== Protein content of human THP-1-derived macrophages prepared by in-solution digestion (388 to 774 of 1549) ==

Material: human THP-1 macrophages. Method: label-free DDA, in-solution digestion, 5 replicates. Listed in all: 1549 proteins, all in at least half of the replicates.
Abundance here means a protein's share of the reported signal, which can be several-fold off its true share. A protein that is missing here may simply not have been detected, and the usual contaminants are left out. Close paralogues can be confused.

Rank,Gene name,Abundance (%),Detected in
388,CYRIB,0.046,5/5
389,RPL23,0.046,5/5
390,MAPRE1,0.046,5/5
391,PA2G4,0.046,5/5
392,DECR1,0.045,5/5
393,B2R5U1,0.045,5/5
394,ATP6V1B2,0.045,5/5
395,TNS3,0.045,5/5
396,ETHE1,0.045,5/5
397,RPS29,0.045,4/5
398,RPL14,0.044,4/5
399,CS,0.044,5/5
400,SDCBP,0.044,5/5
401,ANP32B,0.044,5/5
402,ESD,0.044,5/5
403,LONP1,0.044,5/5
404,SAMHD1,0.044,5/5
405,BID,0.044,5/5
406,RPS25,0.044,5/5
407,NPC2,0.044,5/5
408,SRSF6,0.043,5/5
409,SRSF7,0.043,5/5
410,ATP5PD,0.043,5/5
411,OTUB1,0.043,5/5
412,SRP14,0.043,5/5
413,EIF4E,0.043,5/5
414,DDOST,0.042,5/5
415,EIF6,0.042,5/5
416,LMNB1,0.042,5/5
417,SH3BGRL,0.042,5/5
418,RPS15,0.042,5/5
419,CORO1B,0.042,5/5
420,PSMC6,0.042,5/5
421,UQCRC2,0.042,5/5
422,COPZ1,0.042,5/5
423,RPL13A,0.042,5/5
424,ASS1,0.042,5/5
425,RPL19,0.042,5/5
426,NAMPT,0.042,5/5
427,RANBP1,0.041,5/5
428,PYCARD,0.041,5/5
429,DSTN,0.041,5/5
430,ACADM,0.041,5/5
431,CES1,0.041,5/5
432,PDXK,0.04,5/5
433,CTPS1,0.04,5/5
434,DDX5,0.04,5/5
435,ATP5ME,0.04,5/5
436,TUBB6,0.04,5/5
437,COPG1,0.04,5/5
438,VARS1,0.04,5/5
439,BCAT1,0.04,5/5
440,PSMD13,0.04,5/5
441,B2R959,0.04,5/5
442,RPS27,0.04,5/5
443,CDV3,0.04,5/5
444,PMPCA,0.04,5/5
445,SCP2,0.04,5/5
446,RPL31,0.04,5/5
447,ETFA,0.04,5/5
448,ST13/ST13P5,0.04,5/5
449,TFPI2,0.04,5/5
450,HNRNPAB,0.039,5/5
451,YBX1,0.039,5/5
452,SARS1,0.039,5/5
453,LMAN2,0.039,5/5
454,PSMA4,0.039,5/5
455,RPS14,0.039,5/5
456,PSAT1,0.039,5/5
457,HM13,0.039,5/5
458,SURF4,0.038,5/5
459,OLA1,0.038,5/5
460,TRIM28,0.038,5/5
461,ILF3,0.038,5/5
462,YWHAE,0.038,5/5
463,DBI,0.038,5/5
464,KHSRP,0.038,5/5
465,ERP44,0.038,5/5
466,PSMA3,0.038,5/5
467,EIF2S1,0.038,5/5
468,MYDGF,0.038,5/5
469,DDX3X,0.038,5/5
470,UBE2L3,0.038,5/5
471,TMED9,0.038,5/5
472,DDX39B,0.038,5/5
473,PPP1CA,0.038,5/5
474,ACSL4,0.037,5/5
475,HSD17B10,0.037,5/5
476,CAPNS1,0.037,5/5
477,CAPZA2,0.037,5/5
478,GCLC,0.037,5/5
479,TXNL1,0.037,5/5
480,COPE,0.037,5/5
481,DYNC1H1,0.037,5/5
482,PFKL,0.037,5/5
483,LGALS9,0.037,5/5
484,NEDD8,0.037,5/5
485,NAPRT,0.037,5/5
486,SLC25A1,0.037,5/5
487,ALYREF,0.037,5/5
488,BTF3,0.037,5/5
489,STK10,0.037,5/5
490,CRIP1,0.037,5/5
491,APEX1,0.037,5/5
492,ATP2A2,0.036,5/5
493,THBD,0.036,5/5
494,RNPEP,0.036,5/5
495,PSMC3,0.036,5/5
496,TOMM6,0.036,5/5
497,PCBP2,0.036,5/5
498,SFXN3,0.036,5/5
499,G3BP1,0.036,5/5
500,LAP3,0.036,5/5
501,PACSIN2,0.036,5/5
502,PDCD6IP,0.036,5/5
503,DLD,0.036,5/5
504,SNU13,0.036,5/5
505,LAMTOR5,0.036,5/5
506,RAB14,0.036,5/5
507,PSMB6,0.036,5/5
508,RPS23,0.035,5/5
509,RPS28,0.035,5/5
510,SRSF1,0.035,5/5
511,SLC4A7,0.035,5/5
512,SSR4,0.035,5/5
513,MYO1G,0.035,5/5
514,EIF5,0.035,5/5
515,PRPF19,0.035,5/5
516,FASN,0.035,5/5
517,ARL8B,0.035,5/5
518,RPL26/RPL26L1,0.035,5/5
519,HEL-S-273,0.035,4/5
520,RPL28,0.035,5/5
521,ETFB,0.034,5/5
522,APBB1IP,0.034,5/5
523,VDAC3,0.034,5/5
524,FTH1,0.034,5/5
525,MRPL12,0.034,5/5
526,RNASET2,0.034,5/5
527,UPP1,0.034,5/5
528,CYB5R3,0.034,5/5
529,VAPA,0.034,5/5
530,GLS,0.034,5/5
531,EZR,0.034,5/5
532,RBMX/RBMXL1,0.034,5/5
533,SUN2,0.034,5/5
534,PTGS1,0.034,5/5
535,BLVRB,0.034,5/5
536,ALDH9A1,0.033,5/5
537,ARCN1,0.033,5/5
538,BOLA2,0.033,5/5
539,AHNAK,0.033,5/5
540,ASAH1,0.033,5/5
541,TGM2,0.033,5/5
542,CLIC4,0.033,5/5
543,GMFB,0.033,5/5
544,ALDH2,0.033,5/5
545,UBE2N,0.033,5/5
546,GNAI3,0.032,5/5
547,PSMC1,0.032,5/5
548,PDIA4,0.032,5/5
549,ELOC,0.032,5/5
550,CAMK2D,0.032,5/5
551,PSMD4,0.032,5/5
552,PSMA1,0.032,5/5
553,RPL24,0.032,5/5
554,ADSS2,0.032,5/5
555,HSD17B4,0.032,5/5
556,RAB2A,0.032,5/5
557,TNFAIP8,0.032,5/5
558,PFDN2,0.031,5/5
559,SNRPD3,0.031,5/5
560,RPN2,0.031,5/5
561,RPL27,0.031,5/5
562,TARDBP,0.031,5/5
563,YARS1,0.031,5/5
564,CNPY2,0.031,5/5
565,TSC22D1,0.031,5/5
566,LYPLA1,0.031,5/5
567,RPS26/RPS26P11,0.031,5/5
568,MTHFD1,0.031,5/5
569,AKR7A2,0.031,5/5
570,PAFAH1B2,0.031,5/5
571,GSR,0.031,5/5
572,SNRPE,0.03,4/5
573,PABPC1,0.03,5/5
574,NUCKS1,0.03,5/5
575,PAICS,0.03,5/5
576,SMAP2,0.03,5/5
577,CTSS,0.03,5/5
578,ATP5PO,0.03,5/5
579,SEC61B,0.03,4/5
580,METAP2,0.03,5/5
581,RBBP4,0.03,5/5
582,NANS,0.03,5/5
583,GDI1,0.03,5/5
584,CAPN2,0.03,5/5
585,AHCY,0.03,5/5
586,ERLIN2,0.03,5/5
587,PRDX4,0.03,5/5
588,UQCRB,0.03,5/5
589,EIF2S3/EIF2S3B,0.03,5/5
590,PLD3,0.03,5/5
591,ATP6V0D1,0.03,5/5
592,PAK2,0.03,5/5
593,DAZAP1,0.029,5/5
594,TXNDC12,0.029,5/5
595,RPS16,0.029,5/5
596,PSMB4,0.029,5/5
597,LAMTOR1,0.029,5/5
598,KCNAB2,0.029,5/5
599,HEXB,0.029,5/5
600,EVL,0.029,5/5
601,LAMP2,0.029,5/5
602,PRPS1,0.029,5/5
603,CHI3L1,0.029,5/5
604,SDHA,0.029,5/5
605,ATP6V1E1,0.029,5/5
606,CMPK1,0.029,5/5
607,ACSL1,0.029,5/5
608,SEPTIN7,0.029,5/5
609,PREP,0.028,5/5
610,HNRNPUL1,0.028,5/5
611,FH,0.028,5/5
612,COPA,0.028,5/5
613,ATP6V1G1,0.028,5/5
614,NARS1,0.028,5/5
615,LRRC59,0.028,5/5
616,ALDH1L2,0.028,5/5
617,SET/SETSIP,0.028,5/5
618,RPS9,0.028,5/5
619,ACO2,0.028,5/5
620,HNRNPH2,0.028,5/5
621,ANXA4,0.028,5/5
622,PHPT1,0.028,5/5
623,LRPPRC,0.028,5/5
624,H3BN98,0.027,5/5
625,PUF60,0.027,5/5
626,TYMP,0.027,5/5
627,H1-0,0.027,5/5
628,SNX9,0.027,5/5
629,PTPRC,0.027,5/5
630,GNS,0.027,5/5
631,PSMB2,0.027,4/5
632,HINT2,0.027,5/5
633,GART,0.027,5/5
634,ICAM1,0.027,5/5
635,PSMD1,0.027,5/5
636,CNDP2,0.027,5/5
637,SNRPD2,0.027,5/5
638,PTPN6,0.027,5/5
639,LARS1,0.027,5/5
640,ESYT1,0.027,5/5
641,HPCAL1/HPCA,0.026,5/5
642,ELAVL1,0.026,5/5
643,RPL18A,0.026,5/5
644,IDH1,0.026,5/5
645,MRPL13,0.026,4/5
646,NUDT5,0.026,5/5
647,DDX17,0.026,5/5
648,PPIH,0.026,5/5
649,KHDRBS1,0.026,5/5
650,EIF3D,0.026,5/5
651,PSMC2,0.026,5/5
652,PLP2,0.026,5/5
653,DBNL,0.026,5/5
654,PSMC5,0.026,5/5
655,FAU,0.026,5/5
656,A8K3Q9,0.026,5/5
657,VTA1,0.026,5/5
658,ANP32E,0.026,5/5
659,LTA4H,0.026,5/5
660,GSPT1,0.026,5/5
661,IARS2,0.026,5/5
662,AMPD3,0.025,5/5
663,RARS1,0.025,5/5
664,TAF15,0.025,5/5
665,TPM4,0.025,5/5
666,CTSZ,0.025,5/5
667,ILF2,0.025,5/5
668,MT-CO2,0.025,4/5
669,NT5E,0.025,5/5
670,SKP1,0.025,4/5
671,EIF4H,0.025,5/5
672,GAA,0.025,5/5
673,MVP,0.025,5/5
674,GRPEL1,0.025,5/5
675,PHB1,0.025,5/5
676,PLIN2,0.025,5/5
677,CHCHD3,0.025,5/5
678,H2AZ2/H2AZ1,0.025,3/5
679,SPPL2A,0.025,5/5
680,RAB21,0.025,5/5
681,UBE2V2,0.025,4/5
682,PSPC1,0.025,5/5
683,DPP3,0.024,5/5
684,IARS1,0.024,5/5
685,EDF1,0.024,5/5
686,BASP1,0.024,5/5
687,U2AF1/U2AF1L4,0.024,5/5
688,CPNE1,0.024,5/5
689,CNPY3,0.024,5/5
690,IDH3A,0.024,5/5
691,SNRPN/SNRPB,0.024,5/5
692,ME2,0.024,5/5
693,RBM14,0.024,5/5
694,CTSC,0.024,5/5
695,NSF,0.024,5/5
696,FUBP1,0.024,5/5
697,HLA-B,0.024,4/5
698,DNAJA1,0.024,5/5
699,SERPINH1,0.024,5/5
700,ATIC,0.024,5/5
701,TRA2B,0.024,5/5
702,PSMD2,0.023,5/5
703,NAPA,0.023,5/5
704,ATP1B3,0.023,5/5
705,PCMT1,0.023,5/5
706,CD9,0.023,4/5
707,RAC1/RAC3,0.023,5/5
708,ATOX1,0.023,5/5
709,COPB1,0.023,5/5
710,HLA-A,0.023,5/5
711,PSMD11,0.023,5/5
712,PFKP,0.023,5/5
713,TCIRG1,0.023,5/5
714,SERBP1,0.023,5/5
715,IMPDH2,0.023,5/5
716,SCAMP2,0.023,5/5
717,GM2A,0.023,4/5
718,ADPGK,0.023,5/5
719,ATP6V1H,0.022,5/5
720,DYNC1I2,0.022,5/5
721,Q86U75,0.022,4/5
722,LYPLA2,0.022,5/5
723,DDT/DDTL,0.022,5/5
724,NUDC,0.022,5/5
725,STRAP,0.022,5/5
726,PCK2,0.022,5/5
727,GLRX3,0.022,5/5
728,IRGQ,0.022,5/5
729,TYROBP,0.022,4/5
730,SNX3,0.022,5/5
731,UBAP2L,0.022,5/5
732,SUCLG1,0.022,5/5
733,HNRNPR,0.022,5/5
734,SNX2,0.022,5/5
735,CHMP4B,0.022,5/5
736,PSMB8,0.022,5/5
737,EIF3H,0.022,5/5
738,MYO1F,0.022,5/5
739,SSBP1,0.022,5/5
740,SQSTM1,0.022,5/5
741,STX12,0.022,5/5
742,EIF3I,0.022,5/5
743,SEPTIN2,0.022,5/5
744,CORO7,0.022,5/5
745,DDX39A,0.022,5/5
746,ACTR1A,0.021,5/5
747,RNASE2,0.021,5/5
748,SPCS2,0.021,5/5
749,SNRPC,0.021,5/5
750,NPTN,0.021,5/5
751,RPL36,0.021,5/5
752,BST1,0.021,5/5
753,UBQLN1,0.021,5/5
754,VCL,0.021,5/5
755,PPP2CB,0.021,5/5
756,KIF5B,0.021,5/5
757,MAT2A,0.021,5/5
758,GPNMB,0.021,5/5
759,MAGOH/MAGOHB,0.021,5/5
760,RUVBL1,0.021,5/5
761,PPA1,0.021,5/5
762,STOML2,0.021,5/5
763,FAM3C,0.021,5/5
764,PSMD7,0.021,5/5
765,HNRNPH3,0.021,5/5
766,IMPA1,0.021,5/5
767,AP2A1,0.021,5/5
768,SH3GLB1,0.02,5/5
769,CUTA,0.02,4/5
770,PTPRE,0.02,5/5
771,CDK6,0.02,5/5
772,EWSR1,0.02,5/5
773,PPP2R2A,0.02,5/5
774,MCTS1,0.02,5/5